## Rps27l (Small ribosomal subunit protein eS27-like), Rattus norvegicus [P24051]

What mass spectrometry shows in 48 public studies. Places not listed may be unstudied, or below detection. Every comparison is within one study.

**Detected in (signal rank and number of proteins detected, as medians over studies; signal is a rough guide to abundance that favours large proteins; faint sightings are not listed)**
- INS-1E cells [rank 260 of 10000 (1 study)]
- submandibular gland [rank 190 of 4700 (1 study)]
- NR8383 cells [rank 280 of 6000 (1 study)]
- bone marrow mesenchymal stromal cells [rank 320 of 7300 (1 study)]
- cultured neuronal cells [rank 350 of 6300 (1 study)]
- atrial cardiomyocytes [rank 390 of 4400 (1 study)]
- lung [rank 500 of 5100 (3 studies, 390 to 950)]
- glomerulus [rank 610 of 6200 (1 study)]
- cerebral cortex [rank 570 of 3900 (1 study)]
- testis [rank 530 of 3100 (3 studies, 390 to 1000)]
- RCS cells [rank 600 of 3400 (1 study)]
- kidney [rank 750 of 5100 (5 studies, 630 to 1500)]
- oligodendrocyte precursor cells [rank 620 of 3400 (1 study)]
- skeletal muscle [rank 570 of 2600 (2 studies, 380 to 760)]
- kidney tubules [rank 900 of 5900 (1 study)]
- liver [rank 680 of 3300 (10 studies, middle half 530 to 900)]
- PC12 cells [rank 840 of 3600 (3 studies, 590 to 2000)]
- spleen [rank 720 of 2600 (1 study)]
- R28 cells [rank 1100 of 4200 (1 study)]
- ovary [rank 840 of 2400 (1 study)]
- spinal cord [rank 1400 of 4900 (3 studies, 980 to 2100)]
- cardiomyocytes [rank 1200 of 3500 (4 studies, 820 to 1400)]
- heart primordium [rank 1800 of 7200 (1 study)]
- brain [rank 1700 of 5400 (2 studies, 1000 to 2300)]
- primitive heart tube [rank 2200 of 7100 (1 study)]
- right ventricle [rank 1900 of 5300 (1 study)]
- INS-1 cells [rank 2000 of 5000 (1 study)]
- left ventricle [rank 2200 of 5400 (1 study)]
- right atrium [rank 2300 of 5700 (1 study)]
- cardiac fibroblasts [rank 1700 of 2800 (1 study)]
- left atrium [rank 2400 of 5600 (1 study)]
- heart [rank 2400 of 5400 (4 studies, 880 to 4600)]
- thymus [rank 2300 of 3800 (1 study)]
- hippocampus [rank 4000 of 8500 (2 studies, 3900 to 4100)]

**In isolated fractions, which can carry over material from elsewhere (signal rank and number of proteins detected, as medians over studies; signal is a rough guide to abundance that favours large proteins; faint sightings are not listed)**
- INS-1E cells, nucleus [rank 180 of 9300 (1 study)]
- INS-1E cells, membranes [rank 240 of 9300 (1 study)]
- liver, microsomes [rank 200 of 5400 (1 study)]
- spermatids, manchette [rank 220 of 1700 (1 study)]
- INS-1E cells, cytoplasm [rank 490 of 6800 (1 study)]

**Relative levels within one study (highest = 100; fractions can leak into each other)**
- liver 100, spleen 49, skeletal muscle 49, kidney 38, down to heart 9
- liver 100, testis 73, kidney 70, brain 43
- fractions of INS-1E cells: nucleus 100, membranes 45, whole 37, cytoplasm 29

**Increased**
- 7-day myotubes vs undifferentiated myoblasts [membrane-enriched fraction of rat L6 myoblast cell line differentiated into myotubes]: 1.4-fold (n=3)

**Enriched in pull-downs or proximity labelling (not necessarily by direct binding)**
- Tent5a wild-type pull-down vs uninduced control pull-down [anti-HA pull-downs from rat INS-1E cells]: quantified only in Tent5a WT (n=4)
- catalytically inactive Tent5a M1 pull-down vs uninduced control pull-down [anti-HA pull-downs from rat INS-1E cells]: quantified only in Tent5a M1 (n=4)

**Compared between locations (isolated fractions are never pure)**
- brain vs liver [Rattus norvegicus]: 2.3-fold lower (n=3)
- cytoplasm vs total lysate [Rattus norvegicus INS-1E cells]: 1.8-fold lower (n=3)
- nucleus vs total lysate [Rattus norvegicus INS-1E cells]: 2.6-fold higher (n=3)
- skeletal muscle vs heart [Rattus norvegicus]: 6.2-fold higher (n=8, technical repeats)
- leg muscle vs kidney [Rattus norvegicus]: 1.6-fold higher (n=4)